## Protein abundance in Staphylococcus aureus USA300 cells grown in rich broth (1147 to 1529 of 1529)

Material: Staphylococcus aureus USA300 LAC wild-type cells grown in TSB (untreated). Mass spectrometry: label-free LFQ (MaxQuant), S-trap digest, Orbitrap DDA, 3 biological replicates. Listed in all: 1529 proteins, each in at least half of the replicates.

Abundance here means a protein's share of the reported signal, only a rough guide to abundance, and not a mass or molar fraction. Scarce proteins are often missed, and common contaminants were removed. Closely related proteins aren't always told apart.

• Peptidase C45 hydrolase domain-containing protein (SAUSA300_1905); 39 ppm
• Nitrite reductase (nirB); 39 ppm
• Transcriptional repressor, ArsR family (arsR); 39 ppm
• Isoprenylcysteine carboxyl methyltransferase family protein (SAUSA300_0215); 39 ppm
• Purine nucleoside phosphorylase (SAUSA300_1081); 39 ppm
• AHS1 domain-containing protein (SAUSA300_1566); 39 ppm
• Antiholin-like protein LrgB (lrgB); 38 ppm
• Iron-regulated surface determinant protein H (isdH); 38 ppm
• Peptidase, rhomboid family (SAUSA300_1509); 38 ppm
• DNA-binding response regulator (SAUSA300_1798); 38 ppm
• Uncharacterized protein (SAUSA300_0128); 38 ppm
• HTH cro/C1-type domain-containing protein (SAUSA300_0373); 38 ppm
• FMN-dependent NADPH-azoreductase (SAUSA300_0590); 38 ppm
• Uncharacterized protein (SAUSA300_0172); 38 ppm
• ABC transporter, ATP-binding protein EcsA (SAUSA300_1786); 37 ppm
• Homoserine kinase (thrB); 37 ppm
• Multidrug resistance protein A, drug resistance transporter (SAUSA300_2299); 37 ppm
• Undecaprenyl-diphosphatase (uppP); 36 ppm
• Acetyltransferase, GNAT family (SAUSA300_0771); 36 ppm
• Acetyltransferase, GNAT family (SAUSA300_2316); 36 ppm
• DNA topoisomerase 3 (topB); 36 ppm
• UPF0754 membrane protein SAUSA300_1796 (SAUSA300_1796); 36 ppm
• Proton/sodium-glutamate symport protein (gltT); 36 ppm
• Abi family protein (SAUSA300_0814); 35 ppm
• Ribonuclease Z (rnz); 35 ppm
• Cell-division initiation protein (SAUSA300_0485); 35 ppm
• Probable nitronate monooxygenase (SAUSA300_0825); 35 ppm
• Micrococcal nuclease (nuc); 35 ppm
• Putative membrane protein (SAUSA300_2385); 35 ppm
• DUF2127 domain-containing protein (SAUSA300_0761); 35 ppm
• DUF177 domain-containing protein (SAUSA300_1026); 34 ppm
• 1,4-dihydroxy-2-naphthoate octaprenyltransferase (menA); 34 ppm
• DUF2294 domain-containing protein (SAUSA300_0427); 34 ppm
• Riboflavin synthase, alpha subunit (ribE); 34 ppm
• Thiamine diphosphokinase (SAUSA300_1116); 34 ppm
• Cytosolic protein (SAUSA300_0421); 34 ppm
• Rhodanese domain-containing protein (SAUSA300_0086); 34 ppm
• Putative cell wall enzyme EbsB (SAUSA300_1326); 34 ppm
• Acyl-CoA dehydrogenase FadD (fadD); 34 ppm
• GCN5-related N-acetyltransferase (SAUSA300_0956); 34 ppm
• Transport permease protein (tagG); 33 ppm
• Segregation and condensation protein B (scpB); 33 ppm
• Maltose operon transcriptional repressor (malR); 33 ppm
• Phosphatidylglycerol lysyltransferase (fmtC); 33 ppm
• Peptidase, U32 family (SAUSA300_1569); 33 ppm
• Ferrichrome transport ATP-binding protein fhuA (fhuA); 33 ppm
• DUF2294 domain-containing protein (SAUSA300_0178); 33 ppm
• YwpF protein (SAUSA300_2053); 33 ppm
• Lactose phosphotransferase system repressor (SAUSA300_2156); 32 ppm
• Cysteine protease (sspB); 32 ppm
• DUF402 domain-containing protein (SAUSA300_0657); 32 ppm
• Acetoacetyl-CoA thiolase (SAUSA300_0225); 32 ppm
• Peptidase, U32 family (SAUSA300_1570); 32 ppm
• o-succinylbenzoate synthase (menC); 32 ppm
• DNA polymerase III subunit delta (holB); 31 ppm
• Glycerol uptake facilitator (glpF); 31 ppm
• VWFA domain-containing protein (SAUSA300_1301); 31 ppm
• Cytidine deaminase (cdd); 31 ppm
• Threonylcarbamoyl-AMP synthase (SAUSA300_2070); 31 ppm
• Sensor protein kinase WalK (phoR); 31 ppm
• Geranyltranstransferase (SAUSA300_1470); 31 ppm
• Uncharacterized protein (SAUSA300_0938); 31 ppm
• Branched-chain amino acid transport system carrier protein (brnQ); 31 ppm
• Panton-Valentine leukocidin, LukS-PV (lukS-PV); 31 ppm
• Nuclease SbcCD subunit D (sbcD); 30 ppm
• Putative restriction/modification system specificity protein (SAUSA300_0406); 30 ppm
• Uncharacterized protein SAUSA300_0957 (SAUSA300_0957); 30 ppm
• Phosphatidylglycerol--prolipoprotein diacylglyceryl transferase (lgt); 30 ppm
• ATP synthase subunit a (atpB); 30 ppm
• Hydrolase, carbon-nitrogen family (SAUSA300_1987); 30 ppm
• NAD-dependent protein deacetylase (cobB); 30 ppm
• DinB-like domain-containing protein (SAUSA300_2626); 30 ppm
• Ornithine carbamoyltransferase (arcB); 30 ppm
• Hydrolase, haloacid dehalogenase-like family (SAUSA300_0600); 30 ppm
• Fibrinogen-binding protein (SAUSA300_1052); 29 ppm
• Transcriptional regulator, AraC family (SAUSA300_2248); 29 ppm
• Putative membrane protein (SAUSA300_0230); 29 ppm
• Deoxynucleoside kinase family protein (SAUSA300_0542); 29 ppm
• SWIM-type domain-containing protein (SAUSA300_1272); 29 ppm
• Lactose phosphotransferase system repressor (SAUSA300_0683); 29 ppm
• Fe-S_biosyn domain-containing protein (SAUSA300_0843); 29 ppm
• Flavin_Reduct domain-containing protein (SAUSA300_2593); 29 ppm
• Cobalamin synthesis protein/P47K family protein (SAUSA300_0673); 29 ppm
• Putative membrane protein (SAUSA300_2030); 29 ppm
• Probable cell wall amidase LytH (lytH); 29 ppm
• Ferric uptake regulation protein (fur); 29 ppm
• 2-amino-4-hydroxy-6-hydroxymethyldihydropteridine pyrophosphokinase (folK); 28 ppm
• Uncharacterized protein (SAUSA300_1180); 28 ppm
• Phosphotransferase system, N-acetylglucosamine-specific IIBC component (nagE); 28 ppm
• Transcriptional regulatory protein HptR (hptR); 28 ppm
• Uroporphyrinogen-III synthase (hemD); 28 ppm
• UDP-N-acetylglucosamine--peptide N-acetylglucosaminyltransferase stabilizing protein GtfB (gtfB); 28 ppm
• Glycerate kinase (SAUSA300_2377); 28 ppm
• Amino acid permease (SAUSA300_0566); 28 ppm
• Transcriptional regulatory protein LytR (lytR); 28 ppm
• UPF0297 protein SAUSA300_1574 (SAUSA300_1574); 28 ppm
• 16S rRNA (Guanine(966)-N(2))-methyltransferase RsmD (SAUSA300_1023); 28 ppm
• Regulatory protein, TetR family (SAUSA300_2490); 28 ppm
• DNA-directed RNA polymerase subunit omega (rpoZ); 28 ppm
• Teichoic acid biosynthesis protein B (tagB); 27 ppm
• HotDog ACOT-type domain-containing protein (SAUSA300_1859); 27 ppm
• Putative glycerophosphoryl diester phosphodiesterase (SAUSA300_1667); 27 ppm
• YycI protein (SAUSA300_0023); 27 ppm
• Uncharacterized protein (SAUSA300_0603); 27 ppm
• Inosine-uridine preferring nucleoside hydrolase (SAUSA300_0237); 27 ppm
• Genomic island nu Sa alpha2 (SAUSA300_2415); 27 ppm
• UPF0033 domain-containing protein (SAUSA300_1997); 27 ppm
• ABC transporter, permease protein (SAUSA300_0176); 26 ppm
• Putative nucleoside transporter (SAUSA300_0631); 26 ppm
• YozC (SAUSA300_1303); 26 ppm
• Uncharacterized protein (SAUSA300_0767); 26 ppm
• Cyclase family protein (SAUSA300_0356); 26 ppm
• Monofunctional glycosyltransferase (mgt); 26 ppm
• Glycine betaine/carnitine/choline ABC transporter (opuCc); 26 ppm
• t(6)A37 threonylcarbamoyladenosine biosynthesis protein TsaE (SAUSA300_2005); 26 ppm
• Isochorismate synthase (SAUSA300_0945); 25 ppm
• Immunodominant staphylococcal antigen A (SAUSA300_1930); 25 ppm
• Oligopeptide ABC transporter, permease protein (oppB); 25 ppm
• ROK family protein (SAUSA300_0316); 25 ppm
• DNA polymerase III, delta subunit (holA); 25 ppm
• L-serine dehydratase (sdaAA); 25 ppm
• Activator of Hsp90 ATPase homologue 1/2-like C-terminal domain-containing protein (SAUSA300_2350); 25 ppm
• Transcriptional regulator, AraC family (SAUSA300_1455); 25 ppm
• Acyl carrier protein (acpP); 25 ppm
• Precorrin-2 dehydrogenase (SAUSA300_2553); 25 ppm
• Putative membrane protein (SAUSA300_0640); 25 ppm
• ABC transporter, ATP-binding protein (SAUSA300_1516); 25 ppm
• 5-formyltetrahydrofolate cyclo-ligase (SAUSA300_1510); 24 ppm
• Na+/H+ antiporter (SAUSA300_0617); 24 ppm
• Protein GlcT (glcT); 24 ppm
• ParB-like partition protein (SAUSA300_0361); 24 ppm
• Holliday junction branch migration complex subunit RuvB (ruvB); 24 ppm
• Phosphopantetheine adenylyltransferase (coaD); 24 ppm
• Pseudouridine-5-phosphate glycosidase (psuG); 24 ppm
• 4HBT domain-containing protein (SAUSA300_0847); 24 ppm
• Noncanonical pyrimidine nucleotidase, YjjG family (SAUSA300_1069); 23 ppm
• Hexose phosphate transport protein (uhpT); 23 ppm
• Acyl-CoA thioesterase (SAUSA300_2475); 23 ppm
• Lysine-specific permease (lysP); 23 ppm
• Molybdopterin converting factor, subunit 2 (moaE); 23 ppm
• Transporter, monovalent cation:proton antiporter-2 (CPA2) family protein (SAUSA300_0911); 23 ppm
• Pseudouridine synthase (SAUSA300_1699); 23 ppm
• Polysaccharide biosynthesis protein (SAUSA300_1700); 23 ppm
• TIGR01741 family protein (SAUSA300_0299); 23 ppm
• Ribosomal RNA small subunit methyltransferase I (rsmI); 23 ppm
• Spermidine/putrescine ABC transporter, spermidine/putrescine-binding protein (potD); 23 ppm
• tRNA (Adenine-N(1))-methyltransferase (SAUSA300_1520); 23 ppm
• Cyclic pyranopterin monophosphate synthase (moaC); 23 ppm
• Glyoxalase-like_dom domain-containing protein (SAUSA300_2215); 23 ppm
• DUF1398 domain-containing protein (SAUSA300_0349); 22 ppm
• Uncharacterized membrane protein SAUSA300_0730 (SAUSA300_0730); 22 ppm
• Putative membrane protein (SAUSA300_2040); 22 ppm
• Oxidoreductase, short chain dehydrogenase/reductase family (SAUSA300_2516); 22 ppm
• Oxidoreductase, aldo/keto reductase family (SAUSA300_0674); 22 ppm
• Accessory secretory protein Asp1 (SAUSA300_2587); 22 ppm
• Methylated-DNA--protein-cysteine methyltransferase (SAUSA300_2485); 22 ppm
• YycH protein (SAUSA300_0022); 22 ppm
• Acetyltransferase (SAUSA300_2492); 22 ppm
• Putative deoxyribodipyrimidine photolyase (SAUSA300_0677); 22 ppm
• ABC transporter, permease protein (SAUSA300_0436); 21 ppm
• YpoC-like domain-containing protein (SAUSA300_1342); 21 ppm
• GTP 3',8-cyclase (moaA); 21 ppm
• Staphylococcal protein (SAUSA300_1723); 21 ppm
• Transcription factor FapR (fapR); 21 ppm
• Hydrolase, haloacid dehalogenase-like family (SAUSA300_2464); 21 ppm
• Argininosuccinate synthase (argG); 21 ppm
• Octanoyl-[GcvH]:protein N-octanoyltransferase (lipL); 21 ppm
• DNA-(apurinic or apyrimidinic site) lyase MutM (mutM); 21 ppm
• Hydrolase, CocE/NonD family (SAUSA300_2531); 21 ppm
• N-acetylmuramoyl-L-alanine amidase domain protein (SAUSA300_2579); 21 ppm
• AAA domain-containing protein (SAUSA300_2168); 20 ppm
• Sensor protein VraS (vraS); 20 ppm
• GAF domain-containing protein (SAUSA300_2339); 20 ppm
• Putative proline/betaine transporter (SAUSA300_0558); 20 ppm
• Threonylcarbamoyladenosine tRNA methylthiotransferase MtaB (SAUSA300_1536); 20 ppm
• Metal-dependent hydrolase (SAUSA300_1850); 20 ppm
• Oxygen regulatory protein NreC (nreC); 19 ppm
• Aromatic acid exporter family protein (SAUSA300_1846); 19 ppm
• NAD(P)/FAD-dependent oxidoreductase (SAUSA300_1701); 19 ppm
• Sodium/proline symporter (putP); 19 ppm
• ABC transporter, ATP-binding protein (SAUSA300_1913); 19 ppm
• Oxygen sensor histidine kinase NreB (nreB); 19 ppm
• Replication protein (SAUSA300_pUSA010001); 19 ppm
• DUF3883 domain-containing protein (SAUSA300_0027); 19 ppm
• Putative 5(3)-deoxyribonucleotidase (SAUSA300_0709); 19 ppm
• Cupin_5 domain-containing protein (SAUSA300_0656); 19 ppm
• Uncharacterized protein (SAUSA300_0639); 19 ppm
• Molybdopterin-guanine dinucleotide biosynthesis protein B (mobB); 19 ppm
• Oxidoreductase, Gfo/Idh/MocA family (SAUSA300_0213); 19 ppm
• ABC transporter, ATP-binding protein (SAUSA300_2103); 19 ppm
• 7-cyano-7-deazaguanine synthase (queC); 18 ppm
• Transcriptional regulator, TetR family (SAUSA300_2300); 18 ppm
• tRNA 5-hydroxyuridine methyltransferase (trmR); 18 ppm
• Thioredoxin domain-containing protein (SAUSA300_2474); 18 ppm
• Bcr/CflA family efflux transporter (SAUSA300_2379); 18 ppm
• Amino acid ABC transporter, ATP-binding protein (SAUSA300_1807); 18 ppm
• Bifunctional ligase/repressor BirA (birA); 18 ppm
• Acetyltransferase, GNAT family family (SAUSA300_0943); 18 ppm
• Gluconate kinase (gntK); 18 ppm
• Putative amino acid permease (SAUSA300_2265); 18 ppm
• Beta_elim_lyase domain-containing protein (SAUSA300_1214); 18 ppm
• Teichoic acid D-alanyltransferase (dltB); 18 ppm
• Putative membrane protein (SAUSA300_0980); 17 ppm
• Magnesium transporter MgtE (mgtE); 17 ppm
• Putative lipoprotein (SAUSA300_0203); 17 ppm
• Sensor histidine kinase/phosphatase LytS (lytS); 17 ppm
• Uncharacterized protein (SAUSA300_0266); 17 ppm
• TIGR01741 family protein (SAUSA300_0296); 17 ppm
• tRNA dimethylallyltransferase (miaA); 17 ppm
• Putative 2-succinyl-6-hydroxy-2,4-cyclohexadiene-1-carboxylate synthase (menH); 17 ppm
• CNNM transmembrane domain-containing protein (SAUSA300_0824); 17 ppm
• 4,4'-diaponeurosporenoate glycosyltransferase (crtQ); 17 ppm
• Chorismate binding enzyme domain protein (SAUSA300_0699); 17 ppm
• Membrane protein, TerC family (SAUSA300_0922); 17 ppm
• N-acetylmuramoyl-L-alanine amidase sle1 (sle1); 16 ppm
• Type VII secretion system protein EsaE (SAUSA300_0286); 16 ppm
• PPC domain-containing protein (SAUSA300_0679); 16 ppm
• tRNA pseudouridine synthase A (truA); 16 ppm
• Glycine cleavage H-protein (SAUSA300_0325); 16 ppm
• Sucrose operon repressor (scrR); 16 ppm
• Response regulator protein GraR (graR); 16 ppm
• Deacetylase sirtuin-type domain-containing protein (SAUSA300_0327); 16 ppm
• Putative 4-diphosphocytidyl-2-C-methyl-D-erythritol kinase (ispE); 16 ppm
• Putative maltose ABC transporter, ATP-binding protein (SAUSA300_0208); 16 ppm
• ABC transporter, ATP-binding protein (SAUSA300_0647); 16 ppm
• GTPase HflX (hflX); 16 ppm
• Urease subunit beta (ureB); 16 ppm
• Uncharacterized protein (SAUSA300_1215); 15 ppm
• Ribonuclease M5 (rnmV); 15 ppm
• Nitric oxide synthase oxygenase (SAUSA300_1895); 15 ppm
• UPF0223 protein SAUSA300_0997 (SAUSA300_0997); 15 ppm
• Iron-regulated surface determinant protein C (isdC); 15 ppm
• MurR/RpiR family transcriptional regulator (SAUSA300_0317); 15 ppm
• Putative membrane protein (SAUSA300_1809); 15 ppm
• PTS system, arbutin-like IIBC component (glvC); 15 ppm
• HTH hxlR-type domain-containing protein (SAUSA300_2077); 15 ppm
• D-ribose pyranase (rbsD); 15 ppm
• Energy-coupling factor transporter ATP-binding protein EcfA1 (ecfA1); 14 ppm
• 3-dehydroquinate dehydratase (aroD); 14 ppm
• Gluconate permease (gntP); 14 ppm
• ATP-dependent DNA helicase RecG (recG); 14 ppm
• Putative drug transporter (SAUSA300_2389); 14 ppm
• Phosphatidate cytidylyltransferase (cdsA); 14 ppm
• UvrABC system protein C (uvrC); 14 ppm
• Putative lipoprotein (SAUSA300_2355); 14 ppm
• Uncharacterized protein (SAUSA300_1853); 14 ppm
• ADP-dependent (S)-NAD(P)H-hydrate dehydratase (nnrD); 14 ppm
• DUF2316 family protein (SAUSA300_2514); 14 ppm
• Serine protease (sspA); 14 ppm
• Transporter, CorA family (cobI); 14 ppm
• Aminotransferase, class V (SAUSA300_1662); 14 ppm
• HAD family hydrolase (SAUSA300_1671); 14 ppm
• DUF4888 domain-containing protein (SAUSA300_1759); 14 ppm
• UPF0421 protein SAUSA300_1870 (SAUSA300_1870); 13 ppm
• Bacillithiol system redox-active protein YtxJ (SAUSA300_0725); 13 ppm
• SMEK domain-containing protein (SAUSA300_1750); 13 ppm
• Heme sensor protein HssS (hssS); 13 ppm
• Putative surface anchored protein (SAUSA300_2581); 13 ppm
• Na(+)/H(+) antiporter subunit E1 (mnhE1); 13 ppm
• Putative lipoprotein (SAUSA300_0303); 13 ppm
• MaoC-like domain-containing protein (SAUSA300_0031); 13 ppm
• L-threonine dehydratase biosynthetic IlvA (ilvA); 13 ppm
• DUF443 domain-containing protein (SAUSA300_0580); 13 ppm
• Putative membrane protein (SAUSA300_2262); 12 ppm
• Panton-Valentine leukocidin, LukF-PV (lukF-PV); 12 ppm
• Biotin transporter (SAUSA300_2233); 12 ppm
• Non-specific protein-tyrosine kinase (cap5B); 12 ppm
• Putative thioredoxin (SAUSA300_0795); 12 ppm
• Initiation-control protein YabA (SAUSA300_0463); 12 ppm
• S1 motif domain-containing protein (SAUSA300_0858); 12 ppm
• Type VII secretion system protein EssD (essD); 12 ppm
• Aspartokinase (SAUSA300_1225); 12 ppm
• tRNA (guanine-N(1)-)-methyltransferase (trmD); 12 ppm
• Protein-ADP-ribose hydrolase (SAUSA300_0326); 12 ppm
• Putative XpaC protein (SAUSA300_1298); 12 ppm
• UPF0178 protein SAUSA300_0667 (SAUSA300_0667); 12 ppm
• 2-succinylbenzoate--CoA ligase (menE); 12 ppm
• PolyA polymerase (SAUSA300_1348); 11 ppm
• Peptide ABC transporter, ATP-binding protein (SAUSA300_0200); 11 ppm
• Putative membrane protein (SAUSA300_2624); 11 ppm
• APH domain-containing protein (SAUSA300_1695); 11 ppm
• Accessory secretory protein Asp2 (SAUSA300_2586); 11 ppm
• Putative acetoacetyl-CoA reductase (SAUSA300_1173); 11 ppm
• UPF0735 ACT domain-containing protein SAUSA300_1599 (SAUSA300_1599); 11 ppm
• GntR family regulatory protein (SAUSA300_1914); 11 ppm
• Acetyltransferase, GNAT family (SAUSA300_0441); 11 ppm
• Putative transport protein SgaT (SAUSA300_0330); 11 ppm
• Magnesium transport protein CorA (corA); 11 ppm
• ACP synthase (SAUSA300_0041); 11 ppm
• SCP-like extracellular protein (SAUSA300_1018); 11 ppm
• Putative ferrichrome ABC transporter (SAUSA300_0941); 11 ppm
• Formate/nitrite transporter family protein (SAUSA300_2349); 11 ppm
• Bac_luciferase domain-containing protein (SAUSA300_0324); 11 ppm
• Cytochrome D ubiquinol oxidase, subunit I (SAUSA300_0986); 11 ppm
• DUF1934 family protein (SAUSA300_0595); 11 ppm
• Uncharacterized protein (SAUSA300_2167); 11 ppm
• Low molecular weight protein-tyrosine-phosphatase PtpB (ptpB); 10 ppm
• Transcriptional regulator, MarR family (SAUSA300_2452); 10 ppm
• Pyrrolidone-carboxylate peptidase (pcp); 10 ppm
• ABC transporter, ATP-binding protein, MsbA family (SAUSA300_0670); 10 ppm
• SsrA-binding protein (smpB); 10 ppm
• Transcriptional regulator, LysR family (SAUSA300_0878); 10 ppm
• TIGR01741 family protein (SAUSA300_0302); 10 ppm
• DUF7147 domain-containing protein (SAUSA300_1022); 10 ppm
• Uncharacterized protein (SAUSA300_1224); 9.8 ppm
• HTH-type transcriptional regulator NorG (SAUSA300_0503); 9.7 ppm
• Energy-coupling factor transporter ATP-binding protein EcfA2 (ecfA2); 9.6 ppm
• Type VII secretion system extracellular protein C (esxC); 9.6 ppm
• Na(+)/H(+) antiporter subunit G1 (mnhG1); 9.6 ppm
• D-serine/D-alanine/glycine transporter (SAUSA300_1642); 9.5 ppm
• Integral membrane protein (SAUSA300_0729); 9.5 ppm
• Acetyltransferase, GNAT family (SAUSA300_1980); 9.4 ppm
• Protein translocase subunit SecA 2 (secA2); 9.4 ppm
• Aminodeoxychorismate lyase (SAUSA300_0700); 9.3 ppm
• YdbS-like PH domain-containing protein (SAUSA300_2031); 9.2 ppm
• Beta-lactamase (SAUSA300_2386); 9.1 ppm
• Sensor histidine kinase (SAUSA300_2558); 9.1 ppm
• Ribosomal RNA small subunit methyltransferase E (SAUSA300_1537); 9 ppm
• Heat-inducible transcription repressor HrcA (hrcA); 8.8 ppm
• Glyoxalase family protein (SAUSA300_1088); 8.7 ppm
• HTH_40 domain-containing protein (SAUSA300_1372); 8.7 ppm
• Holo-[acyl-carrier-protein] synthase (acpS); 8.7 ppm
• Putative lipoprotein (SAUSA300_0724); 8.6 ppm
• ClpXP adapter protein SpxH (spxH); 8.5 ppm
• Acetyltransferase, GNAT family (SAUSA300_0665); 8.5 ppm
• Lipoate--protein ligase (SAUSA300_0328); 8.3 ppm
• Endonuclease III (nth); 8.3 ppm
• Putative phage-related DNA recombination protein (SAUSA300_1960); 8.2 ppm
• Sodium/glutamate symporter (gltS); 8.2 ppm
• Prephenate dehydratase (pheA); 7.9 ppm
• Protein-export membrane protein SecG (secG); 7.9 ppm
• Epoxyqueuosine reductase QueH (queH); 7.9 ppm
• Tagatose 1,6-diphosphate aldolase (lacD); 7.9 ppm
• Putative N-acetylmuramoyl-L-alanine amidase (SAUSA300_2256); 7.8 ppm
• Putative 3-methyladenine DNA glycosylase (SAUSA300_2290); 7.8 ppm
• Transcriptional regulator, MarR family (SAUSA300_2459); 7.7 ppm
• Choloylglycine hydrolase family protein (SAUSA300_0269); 7.5 ppm
• Phage protein (SAUSA300_0390); 7.5 ppm
• Ascorbate-specific PTS system EIIA component (SAUSA300_0332); 7.5 ppm
• Ferric hydroxamate receptor (SAUSA300_1978); 7 ppm
• Transcriptional regulator, GntR family (SAUSA300_0258); 6.9 ppm
• Putative transcriptional regulator (SAUSA300_0577); 6.9 ppm
• Antigen, 67 kDa (SAUSA300_0108); 6.9 ppm
• Glutaredoxin domain-containing protein (SAUSA300_0985); 6.8 ppm
• UPF0398 protein SAUSA300_1338 (SAUSA300_1338); 6.8 ppm
• Mini-ribonuclease 3 (mrnC); 6.6 ppm
• TPR domain protein (SAUSA300_1577); 6.6 ppm
• Abhydrolase_3 domain-containing protein (SAUSA300_0321); 6.2 ppm
• Transcriptional regulator, Cro/CI family-related protein (SAUSA300_0350); 6.1 ppm
• Phosphonate ABC transporter, phosphonate-binding protein (SAUSA300_0145); 6.1 ppm
• Putative membrane protein (SAUSA300_1334); 6.1 ppm
• Staphylopine dehydrogenase CntM (SAUSA300_2412); 6 ppm
• Dihydroxy-acid dehydratase (ilvD); 5.8 ppm
• Phosphoglycerate mutase family protein (SAUSA300_0783); 5.6 ppm
• Acetolactate synthase (ilvN); 5.6 ppm
• Citrate transporter, permease protein (SAUSA300_2552); 5.5 ppm
• Uncharacterized protein (SAUSA300_2527); 5.4 ppm
• Glutamate synthase, small subunit (gltD); 5.2 ppm
• 5 nucleotidase family protein (SAUSA300_0147); 5.2 ppm
• Cytosolic protein (SAUSA300_0363); 5.2 ppm
• Lactamase_B domain-containing protein (SAUSA300_2548); 5.1 ppm
• Tyrosine recombinase XerC (xerC); 5.1 ppm
• DNA-directed RNA polymerase subunit delta (SAUSA300_2619); 4.9 ppm
• Probable quinol oxidase subunit 3 (qoxC); 4.8 ppm
• ABC transporter, ATP-binding protein, MsbA family (SAUSA300_0671); 4.6 ppm
• Shikimate kinase (aroK); 4.6 ppm
• Arginine deiminase (arcA); 4.6 ppm
• Maltodextrin-binding protein (SAUSA300_0209); 4.5 ppm
• Putative membrane protein insertion efficiency factor (SAUSA300_1736); 4.4 ppm
• DUF2197 domain-containing protein (SAUSA300_1010); 4.4 ppm
• Capsular polysaccharide biosynthesis protein Cap5P (cap5P); 4.3 ppm
• Glutamine synthetase repressor (glnR); 4.1 ppm
• HTH-type transcriptional regulator SarX (sarX); 3.9 ppm
• Peptidase C51 domain-containing protein (SAUSA300_2482); 3.4 ppm
• Anaerobic ribonucleotide reductase, large subunit (nrdD); 3.2 ppm
• DUF1700 domain-containing protein (SAUSA300_1907); 2.8 ppm
• Protoheme IX farnesyltransferase (ctaB); 2.6 ppm
• N-acetyl-gamma-glutamyl-phosphate reductase (argC); 2.5 ppm
• Multidrug resistance protein B, drug resistance transporter (SAUSA300_2298); 2.3 ppm
• GCN5-related N-acetyltransferase (SAUSA300_2318); 2.2 ppm
• Ornithine cyclodeaminase (SAUSA300_0119); 1.9 ppm
• Iron-regulated surface determinant protein F (SAUSA300_2135); 1.6 ppm
• Iron-regulated surface determinant protein B (isdB); 0.52 ppm